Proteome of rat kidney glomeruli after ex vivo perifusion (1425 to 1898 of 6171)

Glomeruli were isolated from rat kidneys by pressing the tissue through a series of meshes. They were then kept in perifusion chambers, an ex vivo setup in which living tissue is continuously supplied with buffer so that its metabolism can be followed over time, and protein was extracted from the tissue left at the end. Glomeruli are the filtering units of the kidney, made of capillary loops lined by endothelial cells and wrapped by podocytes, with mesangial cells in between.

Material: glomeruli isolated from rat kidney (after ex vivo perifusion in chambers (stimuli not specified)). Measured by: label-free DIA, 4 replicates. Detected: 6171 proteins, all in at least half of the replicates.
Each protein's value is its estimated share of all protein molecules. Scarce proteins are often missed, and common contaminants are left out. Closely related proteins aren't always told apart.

gene	protein	amount (ppm)
Poglut3	Protein O-glucosyltransferase 3	47
Slirp	SRA stem-loop interacting RNA binding protein	47
Sf3b2	Splicing factor 3b, subunit 2	47
Ruvbl2	RuvB-like helicase	47
Vwa8	von Willebrand factor A domain containing 8	47
Acsm3	Acyl-coenzyme A synthetase ACSM3, mitochondrial	47
Ehhadh	Peroxisomal bifunctional enzyme	47
Sec31a	Protein transport protein Sec31A	46
Pfdn5	Prefoldin subunit 5	46
Sipa1	Signal-induced proliferation-associated 1	46
Eif4g1	Eukaryotic translation initiation factor 4 gamma 1	46
Phyh	Phytanoyl-CoA dioxygenase, peroxisomal	46
Clpx	ATP-dependent clpX-like chaperone, mitochondrial	46
Epb41	Protein 4.1	46
Haao	3-hydroxyanthranilate 3,4-dioxygenase	46
Ggct	Gamma-glutamyl cyclotransferase	46
Lamtor4	Ragulator complex protein LAMTOR4	46
Stx2	Syntaxin-2	46
Vta1	Vesicle trafficking 1	46
Copb2	Coatomer subunit beta'	46
Nit1	Deaminated glutathione amidase	46
Eif3b	Eukaryotic translation initiation factor 3 subunit B	46
Abcb7	Iron-sulfur clusters transporter ABCB7, mitochondrial	46
Hccs	Holocytochrome c-type synthase	46
Rhpn1	Rhophilin, Rho GTPase binding protein 1	46
Gimap4	GTPase IMAP family member 4	45
Nt5c2	Cytosolic purine 5'-nucleotidase	45
Septin4	Septin-4	45
Hpcal1	Hippocalcin-like protein 1	45
Ndufa11	NADH dehydrogenase [ubiquinone] 1 alpha subcomplex subunit 11	45
Numa1	Nuclear mitotic apparatus protein 1	45
Tmem205	Transmembrane protein 205	45
Plpbp	Pyridoxal phosphate homeostasis protein	45
AABR07004112.1	Matrin-3	45
Lyrm7	Complex III assembly factor LYRM7	45
Eif4g2	Eukaryotic translation initiation factor 4 gamma 2	45
C19h1orf198	Similar to human chromosome 1 open reading frame 198	45
Mtx1	Metaxin-1	45
Tomm70	Mitochondrial import receptor subunit TOM70	45
Spp2	Secreted phosphoprotein 24	45
Abhd11	sn-1-specific diacylglycerol lipase ABHD11	45
U2af2	Splicing factor U2AF subunit	45
Eif2s2	Eukaryotic translation initiation factor 2 subunit 2	45
Jam3	Junctional adhesion molecule C	45
Hdhd3	Haloacid dehalogenase-like hydrolase domain-containing protein 3	45
RT1-Db1	Rano class II histocompatibility antigen, D-1 beta chain	44
Pea15	Astrocytic phosphoprotein PEA-15	44
Fdxr	NADPH:adrenodoxin oxidoreductase, mitochondrial	44
Dhx15	RNA helicase	44
Sdf2l1	Stromal cell-derived factor 2-like 1	44
Ctsl	Procathepsin L	44
Hexa	Beta-hexosaminidase subunit alpha	44
Fkbp4	Peptidyl-prolyl cis-trans isomerase FKBP4	44
Esyt2	Extended synaptotagmin 2	44
Pxdn	Peroxidasin	44
Fam98b	Family with sequence similarity 98, member B	44
Dync1li2	Cytoplasmic dynein 1 light intermediate chain 2	44
Rnps1	RNA-binding protein with serine-rich domain 1	44
Glrx5	Glutaredoxin 5	44
Prkar1a	cAMP-dependent protein kinase type I-alpha regulatory subunit	44
Gdi1	Rab GDP dissociation inhibitor alpha	44
Mtdh	Protein LYRIC	44
Abhd16a	Phosphatidylserine lipase ABHD16A	43
Tom1l2	Target of myb1 like 2 membrane trafficking protein	43
Ctbp1	C-terminal-binding protein 1	43
Arl6ip6	ADP-ribosylation factor-like protein 6-interacting protein 6	43
Psmc3	26S proteasome regulatory subunit 6A	43
Tmbim6	Bax inhibitor 1	43
Txnrd2	Thioredoxin reductase 2, mitochondrial	43
Itgb6	Integrin beta-6	43
Gns	N-acetylglucosamine-6-sulfatase	43
Ckmt1	Creatine kinase U-type, mitochondrial	43
Rab35	Ras-related protein Rab-35	43
Bola2l2	BolA family member 2, pseudogene 1	43
Selenos	Selenoprotein S	43
Nucks1	Nuclear ubiquitous casein and cyclin-dependent kinase substrate 1	43
Ptk2	Focal adhesion kinase 1	43
Timm8b	Mitochondrial import inner membrane translocase subunit Tim8 B	43
Cisd2	CDGSH iron-sulfur domain-containing protein 2	43
Pdlim7	PDZ and LIM domain protein 7	43
Ddx19a	RNA helicase	43
Timm8a	Mitochondrial import inner membrane translocase subunit Tim8 A	42
Rnh1	Ribonuclease inhibitor	42
Tmx2	Thioredoxin-related transmembrane protein 2	42
Srsf4	Serine and arginine rich splicing factor 4	42
Prkacb	cAMP-dependent protein kinase catalytic subunit beta	42
Cxadr	Coxsackievirus and adenovirus receptor homolog	42
Cst3	Cystatin-C	42
Fn3krp	protein-ribulosamine 3-kinase	42
Eva1b	Eva-1 homolog B	42
Tuba4a	Tubulin alpha-4A chain	42
Myo18a	Unconventional myosin-XVIIIa	42
Actl6a	Actin-like 6A	42
Cdc42bpb	Serine/threonine-protein kinase MRCK beta	42
Emc4	ER membrane protein complex subunit 4	42
Arglu1	Arginine and glutamate-rich protein 1	42
Fah	Fumarylacetoacetase	42
Asrgl1	Isoaspartyl peptidase/L-asparaginase	42
Echdc3	Enoyl-CoA hydratase domain-containing protein 3, mitochondrial	42
Pcmt1	Protein-L-isoaspartate(D-aspartate) O-methyltransferase	42
Ctrb1	Chymotrypsinogen B	42
S100a4	Protein S100-A4	42
Pdia5	Protein disulfide-isomerase A5	41
Ugp2	UTP--glucose-1-phosphate uridylyltransferase	41
Bzw1	eIF5-mimic protein 2	41
Sdc2	Syndecan-2	41
Sec13	Protein SEC13 homolog	41
Nt5e	5'-nucleotidase	41
Galm	Galactose mutarotase	41
Puf60	Poly(U)-binding-splicing factor PUF60	41
Mfsd4b2l1	Similar to KIAA1919 protein	41
Sh3bgrl2	SH3 domain-binding glutamic acid-rich-like protein	41
Cnp	2',3'-cyclic-nucleotide 3'-phosphodiesterase	41
Aimp1	Aminoacyl tRNA synthetase complex-interacting multifunctional protein 1	41
Napg	Gamma-soluble NSF attachment protein	41
Dlg1	Disks large homolog 1	41
Tmco1	Calcium load-activated calcium channel	41
Ufm1	Ubiquitin-fold modifier 1	41
Ola1	Obg-like ATPase 1	41
Ist1	IST1 homolog	41
Gars1	Glycine--tRNA ligase	41
Eif3k	Eukaryotic translation initiation factor 3 subunit K	41
Tns3	Tensin 3	41
Gps1	COP9 signalosome complex subunit 1	40
Atic	Bifunctional purine biosynthesis protein ATIC	40
Fbn2	Fibrillin 2	40
Pitpnb	Phosphatidylinositol transfer protein beta isoform	40
Psmc6	Proteasome 26S subunit, ATPase 6	40
Glmp	Glycosylated lysosomal membrane protein	40
Acsf3	Acyl-CoA synthetase family member 3	40
Mrps21	Mitochondrial ribosomal protein S21	40
Rps15a-ps3	40S ribosomal protein S15a	40
Gpc4	Glypican 4	40
Arg2	Arginase-2, mitochondrial	40
Ppp1cc	Serine/threonine-protein phosphatase PP1-gamma catalytic subunit	40
Lgals5	Galectin-5	40
Cops2	COP9 signalosome complex subunit 2	40
Mertk	Tyrosine-protein kinase Mer	40
Stk24	Serine/threonine-protein kinase 24	40
Mrps22	Mitochondrial ribosomal protein S22	40
Slc34a1	Sodium-dependent phosphate transport protein 2A	40
Stim1	Stromal interaction molecule 1	40
Mrpl28	Large ribosomal subunit protein bL28m	40
Pnpt1	polyribonucleotide nucleotidyltransferase	40
Gclc	Glutamate--cysteine ligase catalytic subunit	40
Sec11a	Signal peptidase complex catalytic subunit SEC11A	40
Mt-nd1	NADH-ubiquinone oxidoreductase chain 1	40
Clpp	ATP-dependent Clp protease proteolytic subunit	40
Ephx2	Bifunctional epoxide hydrolase 2	40
Gar1	H/ACA ribonucleoprotein complex subunit 1	40
Tp53i11	Tumor protein p53-inducible protein 11	40
Psmd14	Proteasome (Prosome, macropain) 26S subunit, non-ATPase, 14	40
Ptbp3	Polypyrimidine tract-binding protein 3	40
Npl	N-acetylneuraminate lyase	40
Mrpl45	Large ribosomal subunit protein mL45	40
Vps35l	VPS35 endosomal protein-sorting factor-like	39
Dnm1l	Dynamin-1-like protein	39
Hdac1	Histone deacetylase 1	39
Cope	Coatomer subunit epsilon	39
Txnrd1	Thioredoxin reductase 1, cytoplasmic	39
Plcb1	1-phosphatidylinositol 4,5-bisphosphate phosphodiesterase beta-1	39
Cys1	Cystin 1	39
Nampt	Nicotinamide phosphoribosyltransferase	39
Dnajc11	DnaJ (Hsp40) homolog, subfamily C, member 11	39
Top2b	DNA topoisomerase 2	39
Pard3b	Par-3 family cell polarity regulator beta	39
Ptges2	Prostaglandin E synthase 2	39
Rbbp9	Serine hydrolase RBBP9	39
Nucb2	Nucleobindin-2	39
Ube2i	SUMO-conjugating enzyme UBC9	39
Pgls	6-phosphogluconolactonase	39
Myh14	Myosin heavy chain 14	39
Psmd3	Proteasome (Prosome, macropain) 26S subunit, non-ATPase, 3	39
Apex1	DNA repair nuclease/redox regulator APEX1	39
Etfrf1	Electron transfer flavoprotein regulatory factor 1	39
Mcfd2	Multiple coagulation factor deficiency protein 2 homolog	39
Hars1	Histidine--tRNA ligase, cytoplasmic	39
Ehd4	EH-domain containing 4	39
Sf3b5	Splicing factor 3B subunit 5	39
Ppp2r2a	Serine/threonine-protein phosphatase 2A 55 kDa regulatory subunit B alpha isoform	39
Dnaja2	DnaJ homolog subfamily A member 2	38
Mydgf	Myeloid-derived growth factor	38
Safb	Scaffold attachment factor B1	38
Shank3	SH3 and multiple ankyrin repeat domains protein 3	38
Pak2	Serine/threonine-protein kinase PAK 2	38
Hip1	Huntingtin interacting protein 1	38
Q4G008	Uncharacterized protein KIAA0930 homolog	38
Tes	Testin	38
Utrn	Utrophin	38
Pip4p2	Type 2 phosphatidylinositol 4,5-bisphosphate 4-phosphatase	38
Pym1	PYM homolog 1, exon junction complex associated factor	38
Adprs	ADP-ribosylhydrolase ARH3	38
Skic8	Superkiller complex protein 8	38
Atp2b4	Plasma membrane calcium-transporting ATPase 4	38
Dnajc5	DnaJ homolog subfamily C member 5	38
Dcn	Decorin	38
Rbpms	RNA-binding protein with multiple splicing	38
Tbrg4	FAST kinase domain-containing protein 4	38
Fbxo6	F-box only protein 6	37
Praf2	PRA1 family protein	37
Gtf2i	General transcription factor II-I	37
Fermt3	FERM domain containing kindlin 3	37
Was	WASP actin nucleation promoting factor	37
Ppil1	Peptidyl-prolyl cis-trans isomerase	37
Abcb8	Mitochondrial potassium channel ATP-binding subunit	37
Nln	Neurolysin, mitochondrial	37
B0BNC9	Quinone oxidoreductase-like protein 2	37
Ambp	Protein AMBP	37
Dhx9	RNA helicase	37
Clec2d11	C-type lectin domain family 2 member D11	37
Cdv3	Protein CDV3 homolog	37
Cmpk2	Cytidine/uridine monophosphate kinase 2	37
Alad	Delta-aminolevulinic acid dehydratase	37
Serhl2	Serine hydrolase-like 2	37
Nipsnap2	Glioblastoma amplified sequence	37
Chchd6	MICOS complex subunit Mic25	37
Taco1	Translational activator of cytochrome c oxidase 1	37
Psmc5	26S proteasome regulatory subunit 8	37
Mrpl11	Large ribosomal subunit protein uL11m	37
Acot13	Acyl-CoA thioesterase 13	37
Tsfm	Elongation factor Ts, mitochondrial	37
Tjp2	Tight junction protein 2	36
Emcn	Endomucin	36
Trip6	Thyroid hormone receptor interactor 6	36
Gipc1	PDZ domain-containing protein GIPC1	36
Rab2b	RAB2B, member RAS oncogene family	36
Slc12a6	Solute carrier family 12, member 6	36
Mrpl43	Large ribosomal subunit protein mL43	36
Caskin2	Cask-interacting protein 2	36
Dhfr	Dihydrofolate reductase	36
Tor1aip1	Torsin-1A-interacting protein 1	36
Tmx1	Thioredoxin-related transmembrane protein 1	36
Paics	Bifunctional phosphoribosylaminoimidazole carboxylase/phosphoribosylaminoimidazole succinocarboxamide synthetase	36
Cyp4a14	Cytochrome P450 4A14	36
Eif3d	Eukaryotic translation initiation factor 3 subunit D	36
Agpat3	1-acylglycerol-3-phosphate O-acyltransferase 3	36
Higd2a	HIG1 hypoxia inducible domain family, member 2A	36
Chpt1	Cholinephosphotransferase 1	36
Qars1	Glutamine--tRNA ligase	36
Chd4	DNA helicase	36
Cops4	COP9 signalosome complex subunit 4	36
Lhpp	Phospholysine phosphohistidine inorganic pyrophosphate phosphatase	36
Trappc6b	Trafficking protein particle complex subunit 6B	36
Yipf3	Protein YIPF3	36
Tap2	Antigen peptide transporter 2	36
Dnaja1	DnaJ homolog subfamily A member 1	36
Coro1a	Coronin-1A	36
Api5	Apoptosis inhibitor 5	36
Fnbp1l	Formin-binding protein 1-like	36
Chmp3	Charged multivesicular body protein 3	36
Alg5	dolichyl-phosphate beta-glucosyltransferase	35
Dctn1	Dynactin subunit 1	35
Lims1	LIM and senescent cell antigen-like-containing domain protein	35
Stat1	Signal transducer and activator of transcription	35
Ren1	Renin	35
Fkbp3	peptidylprolyl isomerase	35
Mrps15	Small ribosomal subunit protein uS15m	35
Cops5	COP9 signalosome subunit 5	35
Mycbp	Myc binding protein	35
Ssr1	Translocon-associated protein subunit alpha	35
Parvb	Parvin, beta	35
Pdk3	Protein-serine/threonine kinase	35
Eif3f	Eukaryotic translation initiation factor 3 subunit F	35
Ahsa1	Activator of Hsp90 ATPase activity 1	35
Epb42	Erythrocyte membrane protein band 4.2	35
Acmsd	2-amino-3-carboxymuconate-6-semialdehyde decarboxylase	35
Csnk2b	Casein kinase II subunit beta	35
Prpf8	Pre-mRNA processing factor 8	35
Copg2	Coatomer subunit gamma-2	35
Eif3c	Eukaryotic translation initiation factor 3 subunit C	35
Rgn	Regucalcin	35
Dnajc13	DnaJ heat shock protein family (Hsp40) member C13	35
Tmem11	Transmembrane protein 11, mitochondrial	35
Dcakd	Dephospho-CoA kinase domain-containing protein	35
Myef2	Myelin expression factor 2	35
Hspa1a	Heat shock 70 kDa protein 1A	35
Pgm1	Phosphoglucomutase-1	35
Hnrnpdl	Heterogeneous nuclear ribonucleoprotein D-like	35
Usp5	Ubiquitin carboxyl-terminal hydrolase	35
Mrps7	Small ribosomal subunit protein uS7m	35
Trim28	Transcription intermediary factor 1-beta	35
Ero1a	ERO1-like protein alpha	35
Nos1ap	Carboxyl-terminal PDZ ligand of neuronal nitric oxide synthase protein	35
Smarca5	SWI/SNF related, matrix associated, actin dependent regulator of chromatin, subfamily a, member 5	35
Eps15l1	Epidermal growth factor receptor pathway substrate 15-like 1	35
Tagln	Transgelin	35
Luc7l2	LUC7-like 2 pre-mRNA splicing factor	35
Ddb1	DNA damage-binding protein 1	34
Ebp	3-beta-hydroxysteroid-Delta(8),Delta(7)-isomerase	34
Pck1	Phosphoenolpyruvate carboxykinase, cytosolic [GTP]	34
Sema3g	Semaphorin 3G	34
Btf3l5	Transcription factor BTF3	34
Eprs1	Glutamyl-prolyl-tRNA synthetase 1	34
Bloc1s2	Biogenesis of lysosome-related organelles complex-1 subunit 2	34
Prxl2b	Prostamide/prostaglandin F synthase	34
Yars1	Tyrosine--tRNA ligase, cytoplasmic	34
Arpp19	cAMP-regulated phosphoprotein 19	34
Mgam	Maltase-glucoamylase	34
Aldh1l1	Cytosolic 10-formyltetrahydrofolate dehydrogenase	34
Thbs1	Thrombospondin 1	34
Cdc37	Hsp90 co-chaperone Cdc37	34
Ptges3	Prostaglandin E synthase 3	34
Cmas	N-acylneuraminate cytidylyltransferase	34
Htra2	HtrA serine peptidase 2	34
Coq6	Ubiquinone biosynthesis monooxygenase COQ6, mitochondrial	34
Pycr2	Pyrroline-5-carboxylate reductase 2	34
Cab39	Calcium binding protein 39	34
Fhit	Bis(5'-adenosyl)-triphosphatase	34
Hrg	Histidine-rich glycoprotein	34
Rtca	RNA 3'-terminal phosphate cyclase	34
Pfn2	Profilin-2	34
Bpnt1	3'(2'),5'-bisphosphate nucleotidase 1	34
Sigmar1	Sigma non-opioid intracellular receptor 1	34
Ncam1	Neural cell adhesion molecule 1	34
Ewsr1	EWS RNA-binding protein 1	34
Klc1	Kinesin light chain 1	33
Lztfl1	Leucine zipper transcription factor-like protein 1	33
Emc1	ER membrane protein complex subunit 1	33
Farp1	FERM, ARHGEF and pleckstrin domain-containing protein 1	33
Fscn1	Fascin	33
Cth	Cystathionine gamma-lyase	33
Sec63	SEC63 homolog, protein translocation regulator	33
Angptl3	Angiopoietin-like 3	33
Ddx46	Probable ATP-dependent RNA helicase DDX46	33
Rdh11	Retinol dehydrogenase 11	33
Snx1	Sorting nexin-1	33
Sbds	Ribosome maturation protein SBDS	33
Vapb	Vesicle-associated membrane protein-associated protein B	33
Kyat3	Kynurenine--oxoglutarate transaminase 3	33
Caprin1	Caprin-1	33
Slc30a9	Proton-coupled zinc antiporter SLC30A9, mitochondrial	33
Plcd1	1-phosphatidylinositol 4,5-bisphosphate phosphodiesterase delta-1	33
Ptk7	Protein tyrosine kinase 7	33
Tmem65	Transmembrane protein 65	33
Pls1	Plastin 1	33
Sf3b3	Splicing factor 3B subunit 3	33
Asph	Aspartate-beta-hydroxylase	33
Lpcat3	Lysophospholipid acyltransferase 5	33
Lamtor3	Ragulator complex protein LAMTOR3	33
Exoc7	Exocyst complex component 7	32
Otub1	Ubiquitin thioesterase OTUB1	32
Poldip2	DNA polymerase delta interacting protein 2	32
Srpra	SRP receptor subunit alpha	32
Isoc1	Isochorismatase domain-containing protein 1	32
Nap1l4	Nucleosome assembly protein 1-like 4	32
Sf3a3	Splicing factor 3a, subunit 3	32
Nme1	Nucleoside diphosphate kinase A	32
Cyb5r2	NADH-cytochrome b5 reductase 2	32
Thrap3	Thyroid hormone receptor-associated protein 3	32
Enpp6	Glycerophosphocholine cholinephosphodiesterase ENPP6	32
Slc7a7	Y+L amino acid transporter 1	32
Eif6	Eukaryotic translation initiation factor 6	32
Ccar2	Cell cycle and apoptosis regulator 2	32
Ppa1	Inorganic pyrophosphatase	32
G3bp2	G3BP stress granule assembly factor 2	32
Clpb	Mitochondrial disaggregase	32
Tpmt	Thiopurine S-methyltransferase	32
Mrpl37	Large ribosomal subunit protein mL37	32
Appl1	Adaptor protein, phosphotyrosine interacting with PH domain and leucine zipper 1	32
Coq4	Ubiquinone biosynthesis protein COQ4 homolog, mitochondrial	32
Fam234a	Protein FAM234A	32
Arl15	ADP-ribosylation factor like GTPase 15	32
Hnrnph1	Heterogeneous nuclear ribonucleoprotein H	31
Galnt2	Polypeptide N-acetylgalactosaminyltransferase	31
Psmd12	Proteasome 26S subunit, non-ATPase 12	31
Tex264	Testis expressed 264	31
Ddx21	Nucleolar RNA helicase 2	31
Vwf	von Willebrand factor	31
Selenot	Thioredoxin reductase-like selenoprotein T	31
Copg1	Coatomer subunit gamma-1	31
Slfn5	Schlafen family member 5	31
Ppm1a	Protein phosphatase 1A	31
Cmc1	COX assembly mitochondrial protein	31
Pacsin2	Protein kinase C and casein kinase substrate in neurons 2 protein	31
Ergic3	Endoplasmic reticulum-Golgi intermediate compartment protein	31
Snx12	Sorting nexin 12	31
Slc25a22	Mitochondrial glutamate carrier 1	31
Farsa	Phenylalanine--tRNA ligase alpha subunit	31
Usp14	Ubiquitin carboxyl-terminal hydrolase	31
Gda	Guanine deaminase	31
Naga	Alpha-N-acetylgalactosaminidase	31
Cenpa	Histone H3-like centromeric protein A	31
Thbd	Thrombomodulin	31
Stat3	Signal transducer and activator of transcription 3	31
Gucy1a1	Guanylate cyclase soluble subunit alpha-1	31
Chmp5	Charged multivesicular body protein 5	31
ENSRNOG00000064589	Ig-like domain-containing protein	31
Cask	Peripheral plasma membrane protein CASK	31
Fam120a	Family with sequence similarity 120A	31
Ccdc93	Coiled-coil domain-containing protein 93	31
Atp2b1	Plasma membrane calcium-transporting ATPase 1	31
Srp72	Signal recognition particle subunit SRP72	31
Clic2	Chloride intracellular channel protein 2	30
Sgta	Small glutamine-rich tetratricopeptide repeat-containing protein alpha	30
Dbn1	Drebrin	30
Hykk	Hydroxylysine kinase	30
Plscr1	Phospholipid scramblase 1	30
Pin1	Peptidyl-prolyl cis-trans isomerase	30
Mrpl16	Large ribosomal subunit protein uL16m	30
Psmb10	Proteasome subunit beta type-10	30
Hikeshi	Protein Hikeshi	30
Entpd5	Ectonucleoside triphosphate diphosphohydrolase 5	30
Dglucy	D-glutamate cyclase	30
Hrasl1	small monomeric GTPase	30
Rcc1	Regulator of chromosome condensation	30
Nmral1	NmrA-like family domain-containing protein 1	30
Psmd7	Proteasome 26S subunit, non-ATPase 7	30
Mavs	Mitochondrial antiviral-signaling protein	30
Eif3h	Eukaryotic translation initiation factor 3 subunit H	30
Cybc1	Cytochrome b-245 chaperone 1	30
Lum	Lumican	30
Rps5	Small ribosomal subunit protein uS7	30
Sun1	Sad1 and UNC84 domain containing 1	30
Rab24	Max dimerization protein 3	30
Hsd11b2	11-beta-hydroxysteroid dehydrogenase type 2	30
Mmgt1	ER membrane protein complex subunit 5	30
Pnpo	Pyridoxine-5'-phosphate oxidase	30
Eif4e	Eukaryotic translation initiation factor 4E	30
Hp	Haptoglobin	30
Srrt	Arsenite-resistance protein 2	30
Nck1	Cytoplasmic protein	30
Ktn1	Kinectin 1	30
Ptpro	protein-tyrosine-phosphatase	30
Top1	DNA topoisomerase 1	30
Srsf6	Serine/arginine-rich splicing factor 6	30
Pfdn1	Prefoldin subunit 1	29
Sae1	SUMO-activating enzyme subunit 1	29
Spryd4	SPRY domain-containing protein 4	29
Macf1	Microtubule-actin cross-linking factor 1	29
Dpp3	Dipeptidyl peptidase 3	29
Naxe	NAD(P)H-hydrate epimerase	29
Prps1	Ribose-phosphate pyrophosphokinase 1	29
Ap1g1	AP-1 complex subunit gamma	29
Emc10	ER membrane protein complex subunit 10	29
Cox15	Cytochrome c oxidase assembly homolog COX15	29
Ccdc90b	Coiled-coil domain-containing protein 90B, mitochondrial	29
Pip4k2a	Phosphatidylinositol 5-phosphate 4-kinase type-2 alpha	29
Ugt2b15	UDP-glucuronosyltransferase 2B15	29
Vps26a	Vacuolar protein sorting-associated protein 26A	29
Gmds	GDP-mannose 4,6-dehydratase	29
Ppp1r11	E3 ubiquitin-protein ligase PPP1R11	29
G3bp1	G3BP stress granule assembly factor 1	29
Uba2	SUMO-activating enzyme subunit 2	29
Spta1	Spectrin, alpha, erythrocytic 1	29
Eps15	Epidermal growth factor receptor pathway substrate 15	29
Agpat1	1-acyl-sn-glycerol-3-phosphate acyltransferase	29
Ces2b	Carboxylic ester hydrolase	29
Impdh2	Inosine-5'-monophosphate dehydrogenase 2	29
Slu7	Pre-mRNA-splicing factor SLU7	29
Enpp1	Ectonucleotide pyrophosphatase/phosphodiesterase family member 1	29
Pex11a	Peroxisomal membrane protein 11A	29
Psph	Phosphoserine phosphatase	29
Dpm1	Dolichol-phosphate mannosyltransferase subunit 1	28
Hddc2	5'-deoxynucleotidase HDDC2	28
Dpys	Dihydropyrimidinase	28
Slc25a35	Solute carrier family 25, member 35	28
Rbm39	RNA binding motif protein 39	28
Btf3	Transcription factor BTF3	28
Stx7	Syntaxin-7	28
Wbp2	WW domain-binding protein 2	28
Gspt1	G1 to S phase transition 1	28
Slco2a1	Solute carrier organic anion transporter family member 2A1	28
Tln2	Talin 2	28
Hmgn5	High mobility group nucleosome-binding domain-containing protein 5	28
Ppif	Peptidyl-prolyl cis-trans isomerase F, mitochondrial	28
Ano6	Anoctamin	28
Mtch1	Mitochondrial carrier 1	28
Cdc42ep1	Cdc42 effector protein 1	28
Dhodh	Dihydroorotate dehydrogenase (quinone), mitochondrial	28
Nup93	Nuclear pore complex protein Nup93	28
Lamtor1	Ragulator complex protein LAMTOR1	28
Hmgcs2	Hydroxymethylglutaryl-CoA synthase, mitochondrial	28
Abcb10	ATP binding cassette subfamily B member 10	28
Fmo5	Flavin-containing monooxygenase 5	28